erap2 (Aminopeptidase) in Danio rerio [ENSDARP00000103712]

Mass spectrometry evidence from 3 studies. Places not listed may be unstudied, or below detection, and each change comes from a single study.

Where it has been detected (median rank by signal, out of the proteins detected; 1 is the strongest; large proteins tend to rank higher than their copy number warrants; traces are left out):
gastrointestinal tract; rank 210 of 1700 (1 study)
ventricle; rank 1600 of 5000 (1 study)
atrium; rank 1900 of 5300 (1 study)
sperm; rank 2300 of 4700 (1 study)